Proteome of wild-type cultured rat neuronal cells [1-313 of 6277]

Whole-cell lysates of a wild-type rat neuronal cell line were profiled by label-free mass spectrometry. These cells were the control for knockouts of the v-SNAREs VAMP4 and VAMP7 in work on how the Parkinson's disease kinase LRRK2 might regulate secretion of the neuropeptide VGF. v-SNAREs are vesicle membrane proteins that drive fusion of vesicles with their target membranes.

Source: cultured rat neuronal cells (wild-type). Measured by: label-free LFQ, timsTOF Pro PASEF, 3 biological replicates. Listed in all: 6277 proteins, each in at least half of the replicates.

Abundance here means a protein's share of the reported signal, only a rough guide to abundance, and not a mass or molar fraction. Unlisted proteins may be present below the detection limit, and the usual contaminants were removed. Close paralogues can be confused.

1. Acta1/Actc1/Actg2/… [P68136]: 11000 ppm
2. Eef1a1 [P62630]: 7600 ppm
3. Nme2 [P19804]: 6700 ppm
4. Uchl1 [Q00981]: 6200 ppm
5. Tubb4b [Q6P9T8]: 6200 ppm
6. Th [P04177]: 5900 ppm
7. Sod1 [P07632]: 5600 ppm
8. Chgb [O35314]: 5600 ppm
9. Dpysl3 [Q62952]: 5200 ppm
10. Ldha [P04642]: 5200 ppm
11. Hspa8 [P63018]: 5000 ppm
12. Fabp5 [P55053]: 5000 ppm
13. Tuba1a/Tuba3a [P68370]: 4900 ppm
14. Aldoa [P05065]: 4800 ppm
15. Hsp90ab1 [P34058]: 4800 ppm
16. Thy1 [P01830]: 4800 ppm
17. Tubb5 [P69897]: 4700 ppm
18. Gapdh [P04797]: 4600 ppm
19. Ppia [P10111]: 4600 ppm
20. Actg1 [P63259]: 4500 ppm
21. Scg2 [P10362]: 4000 ppm
22. Pgam1 [P25113]: 3800 ppm
23. Arhgdia [Q5XI73]: 3600 ppm
24. Ywhaz [P63102]: 3500 ppm
25. Pkm [P11980]: 3300 ppm
26. Rps27a/Ubc/Ubb/… [P62982]: 3200 ppm
27. Vat1 [Q3MIE4]: 3200 ppm
28. Hsp90aa1 [P82995]: 3100 ppm
29. Atp5f1b [P10719]: 3100 ppm
30. Slc25a4 [Q05962]: 3100 ppm
31. Hspa5 [P06761]: 3100 ppm
32. Actn1 [Q9Z1P2]: 3100 ppm
33. Pgk1 [P16617]: 3100 ppm
34. Tpi1 [P48500]: 3000 ppm
35. Ywhah [P68511]: 2900 ppm
36. Eef2 [P05197]: 2900 ppm
37. Cfl1 [P45592]: 2800 ppm
38. Krt8 [Q10758]: 2800 ppm
39. Prph [F1M7P4]: 2800 ppm
40. Eef1a2 [P62632]: 2800 ppm
41. Ywhae [P62260]: 2700 ppm
42. Tuba1b [Q6P9V9]: 2700 ppm
43. Krt18 [Q5BJY9]: 2700 ppm
44. Dpysl2 [P47942]: 2700 ppm
45. Mdh1 [O88989]: 2600 ppm
46. Mdh2 [P04636]: 2600 ppm
47. Eno1 [P04764]: 2600 ppm
48. Pfn1 [P62963]: 2600 ppm
49. Fdps [P05369]: 2600 ppm
50. Atp5f1a [P15999]: 2600 ppm
51. Gstm1 [P04905]: 2500 ppm
52. Anxa2 [Q07936]: 2500 ppm
53. Pebp1 [P31044]: 2300 ppm
54. Ptma [P06302]: 2300 ppm
55. H1f2 [A0A0G2K654]: 2300 ppm
56. Atp1a1 [P06685]: 2300 ppm
57. Gpi [Q6P6V0]: 2200 ppm
58. Snap25 [P60881]: 2200 ppm
59. Eef1b2 [A6IPG1]: 2200 ppm
60. Slc25a3 [P16036]: 2200 ppm
61. Pdia3 [P11598]: 2100 ppm
62. Rpl18 [P12001]: 2000 ppm
63. Vgf [P20156]: 2000 ppm
64. Acat2 [Q5XI22]: 2000 ppm
65. Atp1b1 [P07340]: 1900 ppm
66. Rpl8 [P62919]: 1900 ppm
67. Msn [O35763]: 1900 ppm
68. Ywhag [P61983]: 1900 ppm
69. Ywhab [P35213]: 1800 ppm
70. Pfn2 [Q9EPC6]: 1700 ppm
71. H4c2 [P62804]: 1700 ppm
72. Tkt [G3V826]: 1700 ppm
73. Ddc [P14173]: 1700 ppm
74. Eef1g [Q68FR6]: 1700 ppm
75. Rtn4 [Q9JK11]: 1600 ppm
76. Akr1b1 [P07943]: 1600 ppm
77. Rpl11 [P62914]: 1600 ppm
78. Tubb2b [Q3KRE8]: 1600 ppm
79. Hspd1 [P63039]: 1600 ppm
80. Rpl5 [P09895]: 1600 ppm
81. Rpl27 [P61354]: 1600 ppm
82. Prdx2 [P35704]: 1600 ppm
83. Nme1 [Q05982]: 1600 ppm
84. Npm1 [P13084]: 1500 ppm
85. Ywhaq [P68255]: 1500 ppm
86. Hspb1 [P42930]: 1500 ppm
87. Fkbp1a [Q62658]: 1500 ppm
88. Fasn [P12785]: 1500 ppm
89. Idh1 [P41562]: 1500 ppm
90. H4f3 [M0R7B4]: 1500 ppm
91. Tagln2 [Q5XFX0]: 1500 ppm
92. Hnrnpab [Q9QX80]: 1500 ppm
93. Rps2 [P27952]: 1500 ppm
94. Hmgb1 [P63159]: 1500 ppm
95. Rps13 [P62278]: 1400 ppm
96. Cltc [P11442]: 1400 ppm
97. Rps15a [P62246]: 1400 ppm
98. Vdac1 [Q9Z2L0]: 1400 ppm
99. Ahnak [A0A0G2JUA5]: 1400 ppm
100. Lgals1 [P11762]: 1400 ppm
101. Map1b [P15205]: 1400 ppm
102. Serpinb6 [Q6P9U0]: 1400 ppm
103. Cox4i2 [Q91Y94]: 1400 ppm
104. Rps20 [P60868]: 1400 ppm
105. Ap1m2 [D3ZRP6]: 1400 ppm
106. Dstn [Q7M0E3]: 1400 ppm
107. Eif4a1 [Q6P3V8]: 1400 ppm
108. Rpl19 [P84100]: 1400 ppm
109. Hnrnpk [P61980]: 1300 ppm
110. Rab1A [Q6NYB7]: 1300 ppm
111. RT1.Ag [P70527]: 1300 ppm
112. Rps3 [P62909]: 1300 ppm
113. Cbr1 [P47727]: 1300 ppm
114. Naca [M0R9L0]: 1300 ppm
115. Eef1d [Q68FR9]: 1300 ppm
116. Acat1 [P17764]: 1300 ppm
117. Rpl4 [P50878]: 1300 ppm
118. Acly [P16638]: 1300 ppm
119. Cct4 [Q7TPB1]: 1300 ppm
120. Rps15 [P62845]: 1300 ppm
121. Hmgn5 [B4F777]: 1300 ppm
122. P4hb [P04785]: 1300 ppm
123. Rab6a [Q9WVB1]: 1200 ppm
124. Emb [O88775]: 1200 ppm
125. Hmgb2 [P52925]: 1200 ppm
126. Ctsd [P24268]: 1200 ppm
127. Canx [P35565]: 1200 ppm
128. Tmem67 [P0C152]: 1200 ppm
129. Rab11b [O35509]: 1200 ppm
130. Got2 [P00507]: 1200 ppm
131. Itgb1 [P49134]: 1200 ppm
132. Rpl31 [P62902]: 1200 ppm
133. Rpl23a [P62752]: 1200 ppm
134. Rtn3 [Q6RJR6]: 1200 ppm
135. Rps4x [P62703]: 1200 ppm
136. Hspa9 [P48721]: 1200 ppm
137. Prex1 [D3ZS72]: 1200 ppm
138. Rps8 [P62243]: 1200 ppm
139. Hspe1 [P26772]: 1200 ppm
140. Hnrnph1 [Q8VHV7]: 1200 ppm
141. Rplp0 [P19945]: 1200 ppm
142. Syp [P07825]: 1200 ppm
143. Hsp90b1 [Q66HD0]: 1100 ppm
144. Rpl15 [P61314]: 1100 ppm
145. Rack1 [P63245]: 1100 ppm
146. Psma6 [P60901]: 1100 ppm
147. Cdh12 [F1M1A2]: 1100 ppm
148. Qdpr [P11348]: 1100 ppm
149. Rpl17 [P24049]: 1100 ppm
150. Rps18 [P62271]: 1100 ppm
151. Stmn1 [P13668]: 1100 ppm
152. Isoc1 [Q6I7R3]: 1100 ppm
153. Rpl7 [P05426]: 1100 ppm
154. Rpl7a [P62425]: 1100 ppm
155. Rpl23 [P62832]: 1100 ppm
156. Uba1 [Q5U300]: 1100 ppm
157. Idh3a [Q99NA5]: 1000 ppm
158. Rpl22l2 [D3ZSF9]: 1000 ppm
159. Basp1 [Q05175]: 1000 ppm
160. Slc16a1 [P53987]: 1000 ppm
161. Rpl35 [P17078]: 1000 ppm
162. Calr [P18418]: 1000 ppm
163. Xirp2 [Q71LX6]: 1000 ppm
164. Atp6v1a [D4A133]: 1000 ppm
165. Tubb3 [Q4QRB4]: 1000 ppm
166. Rps12 [P63324]: 1000 ppm
167. Rps7 [P62083]: 1000 ppm
168. Rpl30 [P62890]: 1000 ppm
169. Rps26 [P62856]: 1000 ppm
170. Mif [P30904]: 1000 ppm
171. Atp5pb [P19511]: 1000 ppm
172. Rpl6 [P21533]: 990 ppm
173. Rps3a [P49242]: 990 ppm
174. Pc [P52873]: 990 ppm
175. Rac1 [Q6RUV5]: 990 ppm
176. Psme2 [Q63798]: 990 ppm
177. Rpl10a [P62907]: 990 ppm
178. Stt3b [B2RYD7]: 970 ppm
179. Eno2 [P07323]: 970 ppm
180. Rpl14 [Q63507]: 970 ppm
181. Rps10 [P63326]: 970 ppm
182. Rps14 [P13471]: 970 ppm
183. Eif5a [Q3T1J1]: 970 ppm
184. Arf1/Arf3 [P84079]: 960 ppm
185. Rps16 [P62250]: 960 ppm
186. Rpl21 [P20280]: 960 ppm
187. Rps27 [Q71TY3]: 950 ppm
188. Rpl13 [P41123]: 950 ppm
189. Clic1 [Q6MG61]: 940 ppm
190. Sub1 [Q63396]: 940 ppm
191. Lmna [P48679]: 940 ppm
192. Ahcy [P10760]: 930 ppm
193. Aco2 [Q9ER34]: 920 ppm
194. Srsf2 [Q6PDU1]: 920 ppm
195. Cd9 [P40241]: 920 ppm
196. Nap1l4 [Q5U2Z3]: 910 ppm
197. Anxa5 [P14668]: 910 ppm
198. Rps9 [P29314]: 900 ppm
199. Epcam [O55159]: 900 ppm
200. Hint1 [P62959]: 900 ppm
201. Camk2d [P15791]: 900 ppm
202. Rpl3 [P21531]: 900 ppm
203. Hspa4 [O88600]: 890 ppm
204. Atp5mg [Q6PDU7]: 890 ppm
205. Rps24 [P62850]: 880 ppm
206. Atp5po [Q06647]: 880 ppm
207. Cyb561 [B5DFI2]: 880 ppm
208. Dctn1 [P28023]: 870 ppm
209. Ybx1 [P62961]: 870 ppm
210. Vcp [P46462]: 870 ppm
211. Pafah1b1 [P63004]: 870 ppm
212. Psma7 [P48004]: 870 ppm
213. Ppp2r1a [Q5XI34]: 870 ppm
214. Hnrnpa3 [Q6URK4]: 860 ppm
215. Slc25a5 [Q09073]: 860 ppm
216. Pfkp [P47860]: 860 ppm
217. Pcbp2 [Q6AYU2]: 860 ppm
218. Uqcrc2 [P32551]: 860 ppm
219. Pdia6 [Q63081]: 860 ppm
220. Rps21 [P05765]: 850 ppm
221. Gdi1 [P50398]: 850 ppm
222. Sumo2 [P61959]: 850 ppm
223. Acot7 [Q64559]: 840 ppm
224. Ran/Rasl2-9 [P62828]: 840 ppm
225. Ppib [P24368]: 830 ppm
226. Mt-co2 [P00406]: 830 ppm
227. Rpl36 [P39032]: 820 ppm
228. Ubtf [P25977]: 820 ppm
229. Cct8 [D4ACB8]: 800 ppm
230. Nsfl1c [O35987]: 800 ppm
231. Tpm3 [Q63610]: 800 ppm
232. Psma1 [P18420]: 800 ppm
233. Ddx39b [Q63413]: 790 ppm
234. Fkbp3 [G3V6L9]: 790 ppm
235. Taldo1 [Q9EQS0]: 780 ppm
236. Tmed10 [Q63584]: 780 ppm
237. Atp5f1c [P35435]: 780 ppm
238. Vps35 [G3V8A5]: 780 ppm
239. Rpl32 [P62912]: 780 ppm
240. Slc2a3 [Q07647]: 780 ppm
241. Vamp3 [P63025]: 780 ppm
242. Rab3c [P62824]: 780 ppm
243. Tpt1 [P63029]: 780 ppm
244. Csrp1 [P47875]: 770 ppm
245. Map4 [A0A0G2JW88]: 760 ppm
246. Psmb3 [P40112]: 750 ppm
247. Ube2n [Q9EQX9]: 740 ppm
248. Atp6v1e1 [Q6PCU2]: 740 ppm
249. Cct3 [Q6P502]: 740 ppm
250. Anxa6 [P48037]: 740 ppm
251. Cand1 [P97536]: 740 ppm
252. Alyref [D3ZXH7]: 740 ppm
253. Rpsa [P38983]: 730 ppm
254. Eif3c [B5DFC8]: 730 ppm
255. Set [Q63945]: 730 ppm
256. Prdx1 [Q63716]: 730 ppm
257. Rps19 [P17074]: 730 ppm
258. Stip1 [O35814]: 730 ppm
259. Rpl10 [Q6PDV7]: 730 ppm
260. Cct2 [Q5XIM9]: 730 ppm
261. Plp2 [Q6P742]: 730 ppm
262. Ube2v2 [Q7M767]: 720 ppm
263. Rps17 [P04644]: 720 ppm
264. Pa2g4 [Q6AYD3]: 720 ppm
265. Slc31a1 [Q9JK41]: 720 ppm
266. Gsto1 [Q9Z339]: 720 ppm
267. Cs [Q8VHF5]: 720 ppm
268. Etfa [P13803]: 720 ppm
269. Rps25 [P62853]: 720 ppm
270. Ranbp1 [D4A2G9]: 710 ppm
271. Atp6v1b2 [P62815]: 710 ppm
272. Hnrnpd [Q9JJ54]: 710 ppm
273. Rab2a [P05712]: 710 ppm
274. Vapb [Q9Z269]: 710 ppm
275. Ncl [P13383]: 700 ppm
276. Prdx3 [Q9Z0V6]: 700 ppm
277. Hprt1 [P27605]: 700 ppm
278. Got1 [P13221]: 700 ppm
279. Txnl1 [Q920J4]: 700 ppm
280. Psmb2 [P40307]: 690 ppm
281. Esyt1 [Q9Z1X1]: 690 ppm
282. Psme1 [Q63797]: 690 ppm
283. Ddt [P80254]: 690 ppm
284. Arpc2 [P85970]: 690 ppm
285. Mlec [Q5FVQ4]: 690 ppm
286. Ptges3 [P83868]: 680 ppm
287. Fscn1 [P85845]: 680 ppm
288. Rab1b [P10536]: 680 ppm
289. Cycs [P62898]: 680 ppm
290. Carhsp1 [Q9WU49]: 680 ppm
291. Eci1 [P23965]: 680 ppm
292. Crnkl1 [P63155]: 680 ppm
293. Rps11 [P62282]: 670 ppm
294. Nono [Q5FVM4]: 670 ppm
295. Gnai2 [P04897]: 670 ppm
296. Hnrnpa2b1 [A7VJC2]: 670 ppm
297. Ubl7 [Q6AY24]: 670 ppm
298. Hnrnpm [Q62826]: 670 ppm
299. Usp5 [D3ZVQ0]: 670 ppm
300. Sil1 [Q6P6S4]: 670 ppm
301. Txn [P11232]: 670 ppm
302. Ssb [P38656]: 660 ppm
303. Hadha [Q64428]: 660 ppm
304. Rpl38 [P63174]: 660 ppm
305. Snd1 [Q66X93]: 660 ppm
306. Sod2 [P07895]: 660 ppm
307. Mvd [Q62967]: 660 ppm
308. Kpnb1 [P52296]: 660 ppm
309. Rpn1 [P07153]: 650 ppm
310. Rab10 [P35281]: 650 ppm
311. Gaa [Q6P7A9]: 650 ppm
312. Vars1 [Q04462]: 640 ppm
313. Esyt2 [D3ZJ32]: 640 ppm

Tyrosine hydroxylase, secretogranins 1 and 2, UCHL1 and peripherin rank near the top, which points to a catecholaminergic, neuroendocrine cell type. The rest of the top is made of the usual abundant cytoskeletal, glycolytic, chaperone and translation proteins. Keratins 8 and 18 are also among the abundant proteins.